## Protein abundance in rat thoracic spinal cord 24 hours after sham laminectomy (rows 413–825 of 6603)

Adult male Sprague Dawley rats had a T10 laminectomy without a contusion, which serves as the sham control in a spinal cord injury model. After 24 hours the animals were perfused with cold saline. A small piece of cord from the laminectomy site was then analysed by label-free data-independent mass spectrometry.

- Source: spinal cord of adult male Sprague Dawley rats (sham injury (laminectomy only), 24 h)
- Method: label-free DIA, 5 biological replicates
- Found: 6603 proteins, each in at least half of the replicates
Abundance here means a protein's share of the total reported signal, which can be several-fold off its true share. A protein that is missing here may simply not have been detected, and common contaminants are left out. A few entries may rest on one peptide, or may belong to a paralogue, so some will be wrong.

413. Sdhb Succinate dehydrogenase [ubiquinone] iron-sulfur subunit, mitochondrial	0.034%
414. Hspa9 Stress-70 protein, mitochondrial	0.034%
415. Atp5mpl ATP synthase subunit ATP5MPL, mitochondrial	0.034%
416. Ap2s1 AP-2 complex subunit sigma	0.034%
417. Epb41l2 Erythrocyte membrane protein band 4.1-like 2	0.034%
418. Stip1 Stress-induced-phosphoprotein 1	0.034%
419. Hspa4 Heat shock 70 kDa protein 4	0.033%
420. Prdx3 Thioredoxin-dependent peroxide reductase, mitochondrial	0.033%
421. Cdc42 Cell division control protein 42 homolog	0.033%
422. Ndufs7 NADH dehydrogenase [ubiquinone] iron-sulfur protein 7, mitochondrial	0.033%
423. Tpm1 Tropomyosin alpha-1 chain	0.033%
424. Abca8a ATP-binding cassette, subfamily A (ABC1), member 8a	0.033%
425. Snap91 Clathrin coat assembly protein AP180	0.033%
426. Slc25a11 Mitochondrial 2-oxoglutarate/malate carrier protein	0.033%
427. Ogn Mimecan	0.033%
428. Mpc1 Mitochondrial pyruvate carrier 1	0.033%
429. Rida 2-iminobutanoate/2-iminopropanoate deaminase	0.033%
430. Auh Methylglutaconyl-CoA hydratase, mitochondrial	0.033%
431. Arl8b ADP-ribosylation factor-like protein 8B	0.033%
432. Ldha L-lactate dehydrogenase A chain	0.033%
433. Sncb Beta-synuclein	0.033%
434. Ndufa9 NADH dehydrogenase [ubiquinone] 1 alpha subcomplex subunit 9, mitochondrial	0.033%
435. Bgn Biglycan	0.033%
436. Cd59 CD59 glycoprotein	0.033%
437. Tppp Tubulin polymerization-promoting protein	0.032%
438. Ugp2 UTP--glucose-1-phosphate uridylyltransferase	0.032%
439. Rtn1 Reticulon-1	0.032%
440. Cap1 Adenylyl cyclase-associated protein 1	0.032%
441. Col6a1 Collagen alpha-1(VI) chain	0.032%
442. Slc44a1 Choline transporter-like protein 1	0.032%
443. Lamp1 Lysosome-associated membrane glycoprotein 1	0.032%
444. Cend1 Cell cycle exit and neuronal differentiation protein 1	0.032%
445. Ran GTP-binding nuclear protein Ran	0.032%
446. Hnrnpa2b1 Heterogeneous nuclear ribonucleoproteins A2/B1	0.032%
447. Septin5 Septin-5	0.032%
448. Ncam2 Neural cell adhesion molecule 2	0.032%
449. Capza2 F-actin-capping protein subunit alpha-2	0.032%
450. Cct7 T-complex protein 1 subunit eta	0.032%
451. Vcan Versican core protein	0.032%
452. Ddt D-dopachrome decarboxylase	0.032%
453. P56571 ES1 protein homolog, mitochondrial	0.032%
454. Ctsd Cathepsin D	0.032%
455. Aldh5a1 Succinate-semialdehyde dehydrogenase, mitochondrial	0.032%
456. Pdha1l1 Pyruvate dehydrogenase E1 component subunit alpha	0.031%
457. Cadm3 Cell adhesion molecule 3	0.031%
458. Actg2 Actin, gamma-enteric smooth muscle	0.031%
459. Pmpca Mitochondrial-processing peptidase subunit alpha	0.031%
460. Hnrnpul2 Heterogeneous nuclear ribonucleoprotein U-like protein 2	0.031%
461. Atp6v0a1 V-type proton ATPase 116 kDa subunit a 1	0.031%
462. Mtor Serine/threonine-protein kinase mTOR	0.031%
463. Capn2 Calpain-2 catalytic subunit	0.031%
464. Cct8 T-complex protein 1 subunit theta	0.031%
465. Macf1 Microtubule-actin cross-linking factor 1	0.031%
466. Txn Thioredoxin	0.031%
467. Pvalb Parvalbumin alpha	0.031%
468. Cox5b Cytochrome c oxidase subunit 5B, mitochondrial	0.031%
469. Alyref Aly/REF export factor	0.031%
470. Phyh Phytanoyl-CoA dioxygenase, peroxisomal	0.031%
471. Pycr3 Pyrroline-5-carboxylate reductase 3	0.031%
472. Map4 Microtubule-associated protein 4	0.031%
473. Gsta3 Glutathione S-transferase alpha-3	0.031%
474. Hsdl2 Hydroxysteroid dehydrogenase-like protein 2	0.03%
475. C1qbp Complement component 1 Q subcomponent-binding protein, mitochondrial	0.03%
476. Fh Fumarate hydratase, mitochondrial	0.03%
477. Rab7a Ras-related protein Rab-7a	0.03%
478. Aldh6a1 Methylmalonate-semialdehyde/malonate-semialdehyde dehydrogenase [acylating], mitochondrial	0.03%
479. Abce1 ATP-binding cassette sub-family E member 1	0.03%
480. Igsf8 Immunoglobulin superfamily member 8	0.03%
481. Napb Beta-soluble NSF attachment protein	0.03%
482. Qars1 Glutamine--tRNA ligase	0.03%
483. Cdc37 Hsp90 co-chaperone Cdc37	0.03%
484. Hdhd2 Haloacid dehalogenase-like hydrolase domain-containing protein 2	0.03%
485. Rufy3 Protein RUFY3	0.03%
486. Ppp5c Serine/threonine-protein phosphatase 5	0.029%
487. Aldh9a1 4-trimethylaminobutyraldehyde dehydrogenase	0.029%
488. Ncald Neurocalcin-delta	0.029%
489. Ndufa2 NADH dehydrogenase [ubiquinone] 1 alpha subcomplex subunit 2	0.029%
490. Tjp2 Tight junction protein 2	0.029%
491. Tagln3 Transgelin-3	0.029%
492. Pgrmc1 Membrane-associated progesterone receptor component 1	0.029%
493. Hepacam Hepatic and glial cell adhesion molecule	0.029%
494. Hint1 Adenosine 5'-monophosphoramidase HINT1	0.029%
495. Hcfc1 Host cell factor 1	0.029%
496. Apod Apolipoprotein D	0.029%
497. Col6a2 Collagen type VI alpha 2 chain	0.029%
498. Add2 Beta-adducin	0.029%
499. Nbea Neurobeachin	0.029%
500. Csrp1 Cysteine and glycine-rich protein 1	0.029%
501. Gipc1 PDZ domain-containing protein GIPC1	0.029%
502. Mtch2 Mitochondrial carrier homolog 2	0.029%
503. Nubp2 Cytosolic Fe-S cluster assembly factor NUBP2	0.029%
504. Gng12 Guanine nucleotide-binding protein subunit gamma	0.029%
505. Uba1 Ubiquitin-like modifier-activating enzyme 1	0.028%
506. Mpc2 Mitochondrial pyruvate carrier 2	0.028%
507. Aldh18a1 Delta-1-pyrroline-5-carboxylate synthase	0.028%
508. Hsd17b7 3-keto-steroid reductase/17-beta-hydroxysteroid dehydrogenase 7	0.028%
509. Ap1b1 AP-1 complex subunit beta-1	0.028%
510. Pitpna Phosphatidylinositol transfer protein alpha isoform	0.028%
511. Nipsnap1 Nipsnap homolog 1	0.028%
512. Cct3 T-complex protein 1 subunit gamma	0.028%
513. Cap2 Adenylyl cyclase-associated protein 2	0.028%
514. Pacsin1 Protein kinase C and casein kinase substrate in neurons protein 1	0.028%
515. Cand1 Cullin-associated NEDD8-dissociated protein 1	0.028%
516. Oxsm 3-oxoacyl-[acyl-carrier-protein] synthase, mitochondrial	0.028%
517. Prx Periaxin	0.028%
518. H4c2 Histone H4	0.028%
519. Slc25a1 Tricarboxylate transport protein, mitochondrial	0.028%
520. Abhd10 Palmitoyl-protein thioesterase ABHD10, mitochondrial	0.028%
521. Skp1 S-phase kinase-associated protein 1	0.028%
522. Sccpdh Saccharopine dehydrogenase-like oxidoreductase	0.028%
523. Rab11b Ras-related protein Rab-11B	0.028%
524. Sptbn2 Spectrin beta chain, non-erythrocytic 2	0.028%
525. Zfr Zinc finger RNA-binding protein	0.028%
526. Ndufb6 NADH dehydrogenase [ubiquinone] 1 beta subcomplex subunit 6	0.027%
527. Ttc7b Tetratricopeptide repeat protein 7B	0.027%
528. Septin4 Septin-4	0.027%
529. Sncg Gamma-synuclein	0.027%
530. Etfa Electron transfer flavoprotein subunit alpha, mitochondrial	0.027%
531. Rab2a Ras-related protein Rab-2A	0.027%
532. Upp1 Uridine phosphorylase	0.027%
533. Gatm Glycine amidinotransferase, mitochondrial	0.027%
534. Gnaq Guanine nucleotide-binding protein G(q) subunit alpha	0.027%
535. Ndufa12 NADH dehydrogenase [ubiquinone] 1 alpha subcomplex subunit 12	0.027%
536. Dnajc5 DnaJ homolog subfamily C member 5	0.027%
537. Ndufa6 NADH dehydrogenase [ubiquinone] 1 alpha subcomplex subunit 6	0.027%
538. Acat1 Acetyl-CoA acetyltransferase, mitochondrial	0.027%
539. Rps10 Small ribosomal subunit protein eS10	0.027%
540. Cct4 T-complex protein 1 subunit delta	0.027%
541. Myh9 Myosin-9	0.027%
542. Napa Alpha-soluble NSF attachment protein	0.027%
543. Camk2b Calcium/calmodulin-dependent protein kinase type II subunit beta	0.027%
544. Akr1a1 Aldo-keto reductase family 1 member A1	0.027%
545. Rps3 Small ribosomal subunit protein uS3	0.027%
546. Fscn1 Fascin	0.027%
547. Ak3 GTP:AMP phosphotransferase AK3, mitochondrial	0.027%
548. Urod Uroporphyrinogen decarboxylase	0.027%
549. Arpc5l Actin-related protein 2/3 complex subunit 5-like protein	0.026%
550. Itsn1 Intersectin-1	0.026%
551. Mfsd6 Major facilitator superfamily domain-containing protein 6	0.026%
552. Ap2b1 AP-2 complex subunit beta	0.026%
553. Sacs Sacsin	0.026%
554. Pygl Glycogen phosphorylase, liver form	0.026%
555. Rhob Rho-related GTP-binding protein RhoB	0.026%
556. Ap2a2 AP-2 complex subunit alpha-2	0.026%
557. Abcb6 ATP-binding cassette sub-family B member 6	0.026%
558. Cadm4 Cell adhesion molecule 4	0.026%
559. Nap1l5 Nucleosome assembly protein 1-like 5	0.026%
560. Rab1A Ras-related protein Rab-1A	0.026%
561. Wdr1 WD repeat-containing protein 1	0.026%
562. Pafah1b1 Platelet-activating factor acetylhydrolase IB subunit alpha	0.026%
563. Myo1d Unconventional myosin-Id	0.026%
564. Eif4g2 Eukaryotic translation initiation factor 4 gamma 2	0.025%
565. Pcbp2 Poly(rC) binding protein 2	0.025%
566. Asrgl1 Isoaspartyl peptidase/L-asparaginase	0.025%
567. Ndufa11 NADH dehydrogenase [ubiquinone] 1 alpha subcomplex subunit 11	0.025%
568. Ddah1 N(G),N(G)-dimethylarginine dimethylaminohydrolase 1	0.025%
569. Acp6 Lysophosphatidic acid phosphatase type 6	0.025%
570. Cct2 T-complex protein 1 subunit beta	0.025%
571. Kif5a Kinesin heavy chain isoform 5A	0.025%
572. Ptges2 Prostaglandin E synthase 2	0.025%
573. Uqcrq Cytochrome b-c1 complex subunit 8	0.025%
574. Atp5mg ATP synthase F(0) complex subunit g, mitochondrial	0.025%
575. Por NADPH--cytochrome P450 reductase	0.025%
576. Rps18 Small ribosomal subunit protein uS13	0.025%
577. Kcnab2 Voltage-gated potassium channel subunit beta-2	0.025%
578. Bcat1 Branched-chain-amino-acid aminotransferase, cytosolic	0.025%
579. Amph Amphiphysin	0.025%
580. Cyb5r3 NADH-cytochrome b5 reductase 3	0.025%
581. Eif5a Eukaryotic translation initiation factor 5A-1	0.025%
582. Hapln2 Hyaluronan and proteoglycan link protein 2	0.025%
583. Tbrg4 FAST kinase domain-containing protein 4	0.024%
584. Wars1 Tryptophan--tRNA ligase, cytoplasmic	0.024%
585. Slc12a2 Solute carrier family 12 member 2	0.024%
586. Psma4 Proteasome subunit alpha type-4	0.024%
587. Snca Alpha-synuclein	0.024%
588. Acadl Long-chain specific acyl-CoA dehydrogenase, mitochondrial	0.024%
589. Atad3a ATPase family AAA domain-containing protein 3A	0.024%
590. Psd3 Pleckstrin and Sec7 domain containing 3	0.024%
591. Rps19 Small ribosomal subunit protein eS19	0.024%
592. Npepps Aminopeptidase	0.024%
593. Hsd17b11 Estradiol 17-beta-dehydrogenase 11	0.024%
594. Psat1 Phosphoserine aminotransferase	0.024%
595. Eef1g Elongation factor 1-gamma	0.024%
596. Pdia6 Protein disulfide-isomerase A6	0.024%
597. Rap1gds1 Rap1 GTPase-GDP dissociation stimulator 1	0.024%
598. Glo1 Lactoylglutathione lyase	0.024%
599. Gmfb Glia maturation factor beta	0.024%
600. Mtcl3 MTCL family member 3	0.024%
601. Rpl10a Large ribosomal subunit protein uL1	0.024%
602. Cct6a T-complex protein 1 subunit zeta	0.024%
603. Atp6v1h V-type proton ATPase subunit H	0.024%
604. Sqor Sulfide:quinone oxidoreductase, mitochondrial	0.024%
605. Rala Ras-related protein Ral-A	0.024%
606. Rab39a RAB39A, member RAS oncogene family	0.024%
607. Syn3 Synapsin-3	0.024%
608. Mvp Major vault protein	0.024%
609. Ptges3 Prostaglandin E synthase 3	0.024%
610. Map1lc3b Microtubule-associated protein 1 light chain 3 beta	0.024%
611. Ganab Neutral alpha-glucosidase AB	0.024%
612. Col1a2 Collagen alpha-2(I) chain	0.024%
613. Psma3 Proteasome subunit alpha type-3	0.023%
614. Stmn2 Stathmin-2	0.023%
615. Cstb Cystatin-B	0.023%
616. Ndufs4 NADH dehydrogenase [ubiquinone] iron-sulfur protein 4, mitochondrial	0.023%
617. Rplp2 Large ribosomal subunit protein P2	0.023%
618. Hmgcs1 Hydroxymethylglutaryl-CoA synthase, cytoplasmic	0.023%
619. Tbca Tubulin-specific chaperone A	0.023%
620. Rpl11 Large ribosomal subunit protein uL5	0.023%
621. Rpsa Small ribosomal subunit protein uS2	0.023%
622. Arpc4 Actin-related protein 2/3 complex subunit 4	0.023%
623. Car14 carbonic anhydrase	0.023%
624. Cd47 Leukocyte surface antigen CD47	0.023%
625. Cox7a2l Cytochrome c oxidase subunit 7A2-like, mitochondrial	0.023%
626. Elavl1 ELAV-like protein 1	0.023%
627. Abi3 ABI gene family member 3	0.023%
628. Tf Serotransferrin	0.023%
629. Dpp6 A-type potassium channel modulatory protein DPP6	0.023%
630. Acsl6 Long-chain-fatty-acid--CoA ligase 6	0.023%
631. Fam162a Protein FAM162A	0.023%
632. Cltb Clathrin light chain B	0.023%
633. Rtcb RNA-splicing ligase RtcB homolog	0.023%
634. Hsd17b12 Very-long-chain 3-oxoacyl-CoA reductase	0.023%
635. Add1 Alpha-adducin	0.023%
636. Tcp1 T-complex protein 1 subunit alpha	0.023%
637. Actr2 Actin-related protein 2	0.023%
638. Sema7a Semaphorin-7A	0.023%
639. Rock2 Rho-associated protein kinase 2	0.023%
640. Manf Mesencephalic astrocyte-derived neurotrophic factor	0.023%
641. Ddc Aromatic-L-amino-acid decarboxylase	0.022%
642. Srsf1 Serine/arginine-rich splicing factor 1	0.022%
643. Tmt1a Thiol methyltransferase 1A	0.022%
644. Lmna Prelamin-A/C	0.022%
645. Eef1b2 Elongation factor 1-beta	0.022%
646. Gpx4 Phospholipid hydroperoxide glutathione peroxidase	0.022%
647. Otub1 Ubiquitin thioesterase OTUB1	0.022%
648. Opcml Opioid-binding protein/cell adhesion molecule	0.022%
649. Aars1 Alanine--tRNA ligase, cytoplasmic	0.022%
650. Pi4ka Phosphatidylinositol 4-kinase alpha	0.022%
651. Rlc-a Myosin regulatory light chain RLC-A	0.022%
652. Mif Macrophage migration inhibitory factor	0.022%
653. Smchd1 Structural maintenance of chromosomes flexible hinge domain containing 1	0.022%
654. Rab1b Ras-related protein Rab-1B	0.022%
655. Sv2a Synaptic vesicle glycoprotein 2A	0.022%
656. Anln Anillin	0.022%
657. Kif5b Kinesin-1 heavy chain	0.022%
658. Ptpn9 Tyrosine-protein phosphatase non-receptor type 9	0.022%
659. Adam10 Disintegrin and metalloproteinase domain-containing protein 10	0.022%
660. Ppib Peptidyl-prolyl cis-trans isomerase B	0.022%
661. Galc Galactocerebrosidase	0.022%
662. Ube2l3 E2 ubiquitin-conjugating enzyme	0.022%
663. Dctn2 Dynactin subunit 2	0.022%
664. Rab6a Ras-related protein Rab-6A	0.022%
665. Itih5 Inter-alpha-trypsin inhibitor heavy chain 5	0.022%
666. Robo2 Roundabout guidance receptor 2	0.022%
667. Reep5 Receptor expression-enhancing protein 5	0.022%
668. Mccc1 Methylcrotonoyl-CoA carboxylase subunit alpha, mitochondrial	0.022%
669. Gls Glutaminase kidney isoform, mitochondrial	0.021%
670. Actr3 Actin-related protein 3	0.021%
671. Hsd17b10 3-hydroxyacyl-CoA dehydrogenase type-2	0.021%
672. Septin6 Septin	0.021%
673. Sfxn3 Sideroflexin-3	0.021%
674. Anxa3 Annexin A3	0.021%
675. Camk2d Calcium/calmodulin-dependent protein kinase type II subunit delta	0.021%
676. Tollip Toll-interacting protein	0.021%
677. Cat Catalase	0.021%
678. Ndufs6 NADH dehydrogenase [ubiquinone] iron-sulfur protein 6, mitochondrial	0.021%
679. Mocs3 Adenylyltransferase and sulfurtransferase MOCS3	0.021%
680. ENSRNOG00000064416 NADH dehydrogenase [ubiquinone] 1 beta subcomplex subunit 4	0.021%
681. Etfb Electron transfer flavoprotein subunit beta	0.021%
682. Pcmt1 Protein-L-isoaspartate(D-aspartate) O-methyltransferase	0.021%
683. Vps35 Vacuolar protein sorting-associated protein 35	0.021%
684. Taldo1 Transaldolase	0.021%
685. Atp5pf ATP synthase peripheral stalk subunit F6, mitochondrial	0.021%
686. Rpl12 Large ribosomal subunit protein uL11	0.021%
687. Tmx2 Thioredoxin-related transmembrane protein 2	0.021%
688. St13 Hsc70-interacting protein	0.021%
689. Slc25a22 Mitochondrial glutamate carrier 1	0.021%
690. Septin9 Septin-9	0.021%
691. Sar1b Small COPII coat GTPase SAR1B	0.021%
692. Rps9 Small ribosomal subunit protein uS4	0.021%
693. Pc Pyruvate carboxylase, mitochondrial	0.021%
694. Ranbp6 Ran-binding protein 6	0.021%
695. Fah Fumarylacetoacetase	0.021%
696. Ndufs5 NADH dehydrogenase [ubiquinone] iron-sulfur protein 5	0.021%
697. Pnp Purine nucleoside phosphorylase	0.021%
698. Ppt1 Palmitoyl-protein thioesterase 1	0.021%
699. Myh10 Myosin-10	0.021%
700. Cluh Clustered mitochondria protein homolog	0.02%
701. Ppp2r2d Serine/threonine-protein phosphatase 2A 55 kDa regulatory subunit B delta isoform	0.02%
702. Ttl Tubulin--tyrosine ligase	0.02%
703. Calm1/Calm2/Calm3 Calmodulin-1	0.02%
704. Rps20 Small ribosomal subunit protein uS10	0.02%
705. Rack1 Small ribosomal subunit protein RACK1	0.02%
706. Timm13 Mitochondrial import inner membrane translocase subunit Tim13	0.02%
707. Hsd17b4 Peroxisomal multifunctional enzyme type 2	0.02%
708. Vamp1 Vesicle-associated membrane protein 1	0.02%
709. Smarcc2 SWI/SNF related, matrix associated, actin dependent regulator of chromatin, subfamily c, member 2	0.02%
710. Cpne6 Copine-6	0.02%
711. Lsamp Limbic system-associated membrane protein	0.02%
712. Acyp2 Acylphosphatase-2	0.02%
713. Dync1li1 Cytoplasmic dynein 1 light intermediate chain 1	0.02%
714. Ahcy Adenosylhomocysteinase	0.02%
715. Acsf2 Medium-chain acyl-CoA ligase ACSF2, mitochondrial	0.02%
716. Rpl23 Large ribosomal subunit protein uL14	0.02%
717. Lss Lanosterol synthase	0.02%
718. Fkbp1a Peptidyl-prolyl cis-trans isomerase FKBP1A	0.02%
719. Napg Gamma-soluble NSF attachment protein	0.02%
720. Txnl1 Thioredoxin-like protein 1	0.02%
721. ENSRNOG00000067007 UBC core domain-containing protein	0.02%
722. Cadps Calcium-dependent secretion activator 1	0.02%
723. Acaa2 3-ketoacyl-CoA thiolase, mitochondrial	0.02%
724. Plcl1 Inactive phospholipase C-like protein 1	0.02%
725. Rrbp1 Ribosome-binding protein 1	0.02%
726. Septin11 Septin-11	0.02%
727. Pip4k2a Phosphatidylinositol 5-phosphate 4-kinase type-2 alpha	0.02%
728. Srp72 Signal recognition particle subunit SRP72	0.02%
729. Gnai1 Guanine nucleotide-binding protein G(i) subunit alpha-1	0.02%
730. Ubfd1 Ubiquitin domain-containing protein UBFD1	0.02%
731. Rplp0 Large ribosomal subunit protein uL10	0.02%
732. Lxn Latexin	0.019%
733. Ptprz1 Receptor-type tyrosine-protein phosphatase zeta	0.019%
734. Cd44 CD44 antigen	0.019%
735. Rps16 Small ribosomal subunit protein uS9	0.019%
736. Sfxn5 Sideroflexin-5	0.019%
737. Akr1e2 1,5-anhydro-D-fructose reductase	0.019%
738. Hacd3 Very-long-chain (3R)-3-hydroxyacyl-CoA dehydratase	0.019%
739. Rpl30 Large ribosomal subunit protein eL30	0.019%
740. Psap Prosaposin	0.019%
741. Gdap1 Ganglioside-induced differentiation-associated protein 1	0.019%
742. Lancl1 Glutathione S-transferase LANCL1	0.019%
743. Farsb Phenylalanine--tRNA ligase beta subunit	0.019%
744. Cmpk1 UMP-CMP kinase	0.019%
745. Adam23 ADAM metallopeptidase domain 23	0.019%
746. Acsbg1 Long-chain-fatty-acid--CoA ligase ACSBG1	0.019%
747. Actn4 Alpha-actinin-4	0.019%
748. Picalm Phosphatidylinositol-binding clathrin assembly protein	0.019%
749. Gphn Gephyrin	0.019%
750. Cbr1 Carbonyl reductase [NADPH] 1	0.019%
751. Arfgef1 Brefeldin A-inhibited guanine nucleotide-exchange protein 1	0.019%
752. Eif4a3 Eukaryotic initiation factor 4A-III	0.019%
753. Nipsnap2 Glioblastoma amplified sequence	0.019%
754. Abhd6 Monoacylglycerol lipase ABHD6	0.019%
755. Cct6a-ps7 Chaperonin containing Tcp1, subunit 6A (zeta 1), pseudogene 7	0.019%
756. Actc1 Actin, alpha cardiac muscle 1	0.019%
757. L1cam Neural cell adhesion molecule L1	0.018%
758. Cask Peripheral plasma membrane protein CASK	0.018%
759. Tecr Very-long-chain enoyl-CoA reductase	0.018%
760. Csad Cysteine sulfinic acid decarboxylase	0.018%
761. Ubr3 E3 ubiquitin-protein ligase	0.018%
762. Map3k5 mitogen-activated protein kinase kinase kinase	0.018%
763. Clta Clathrin light chain A	0.018%
764. Alg11 GDP-Man:Man(3)GlcNAc(2)-PP-Dol alpha-1,2-mannosyltransferase	0.018%
765. Stat1 Signal transducer and activator of transcription	0.018%
766. Pdhx Dihydrolipoamide acetyltransferase component of pyruvate dehydrogenase complex	0.018%
767. Sh3bgrl3 SH3 domain-binding glutamic acid-rich-like protein 3	0.018%
768. Cfl2 Cofilin 2	0.018%
769. Psmc5 26S proteasome regulatory subunit 8	0.018%
770. Dnaja2 DnaJ homolog subfamily A member 2	0.018%
771. Dnm1l Dynamin-1-like protein	0.018%
772. Rps15a Small ribosomal subunit protein uS8	0.018%
773. Slc32a1 Vesicular inhibitory amino acid transporter	0.018%
774. Bsdc1 BSD domain containing 1	0.018%
775. Iars2 Isoleucine--tRNA ligase, mitochondrial	0.018%
776. Scp2 Sterol carrier protein 2	0.018%
777. Dnal1 Dynein axonemal light chain 1	0.018%
778. Atp6v1d V-type proton ATPase subunit D	0.018%
779. Lap3 Cytosol aminopeptidase	0.018%
780. Hibadh 3-hydroxyisobutyrate dehydrogenase, mitochondrial	0.018%
781. Glipr2 Golgi-associated plant pathogenesis-related protein 1	0.018%
782. Ccdc124 Coiled-coil domain containing 124	0.018%
783. Dmxl2 Dmx-like 2	0.018%
784. Ddx5 Probable ATP-dependent RNA helicase DDX5	0.018%
785. Rps2-ps42 Small ribosomal subunit protein uS5	0.018%
786. Rab18 Ras-related protein Rab-18	0.018%
787. Mat2a S-adenosylmethionine synthase isoform type-2	0.018%
788. Pkp4 Plakophilin 4	0.018%
789. Adsl Adenylosuccinate lyase	0.018%
790. Fam91a1 Fam91a1 protein	0.018%
791. Nars1 Asparagine--tRNA ligase, cytoplasmic	0.018%
792. Me2 Malic enzyme	0.018%
793. Letm1 Mitochondrial proton/calcium exchanger protein	0.018%
794. Atp2b3 Plasma membrane calcium-transporting ATPase 3	0.018%
795. Bag3 BAG family molecular chaperone regulator 3	0.018%
796. Hprt1 Hypoxanthine-guanine phosphoribosyltransferase	0.018%
797. Lgi3 Leucine-rich repeat LGI family, member 3	0.017%
798. Sult4a1 Sulfotransferase 4A1	0.017%
799. Xpo7 Exportin 7	0.017%
800. Hnrnpd Heterogeneous nuclear ribonucleoprotein D0	0.017%
801. Pabpc1 Polyadenylate-binding protein 1	0.017%
802. Yme1l1 ATP-dependent zinc metalloprotease YME1L1	0.017%
803. Agpat5 1-acylglycerol-3-phosphate O-acyltransferase 5	0.017%
804. Sec22b Vesicle-trafficking protein SEC22b	0.017%
805. Gna13 Guanine nucleotide-binding protein subunit alpha-13	0.017%
806. Tmprss13 Transmembrane serine protease 13	0.017%
807. Ndufs8 NADH dehydrogenase [ubiquinone] iron-sulfur protein 8, mitochondrial	0.017%
808. Tpm3 Tropomyosin alpha-3 chain	0.017%
809. Ndufb8 NADH dehydrogenase [ubiquinone] 1 beta subcomplex subunit 8, mitochondrial	0.017%
810. Maoa Amine oxidase [flavin-containing] A	0.017%
811. Gapdh-ps1 Glyceraldehyde-3-phosphate dehydrogenase, pseudogene 1	0.017%
812. Csnk2a2 Casein kinase II subunit alpha	0.017%
813. Snx1 Sorting nexin-1	0.017%
814. Maea E3 ubiquitin-protein transferase MAEA	0.017%
815. Rps12l11 40S ribosomal protein S12	0.017%
816. Rps13 Small ribosomal subunit protein uS15	0.017%
817. Tpt1 Translationally-controlled tumor protein	0.017%
818. Ddb1 DNA damage-binding protein 1	0.017%
819. Tm9sf3 Transmembrane 9 superfamily member	0.017%
820. Ehd1 EH domain-containing protein 1	0.017%
821. Pde4b 3',5'-cyclic-AMP phosphodiesterase 4B	0.017%
822. Sgip1 SH3-containing GRB2-like protein 3-interacting protein 1	0.017%
823. Rps2 Small ribosomal subunit protein uS5	0.017%
824. Rnaseh2a Ribonuclease H2 subunit A	0.017%
825. Stx4 Syntaxin-4	0.017%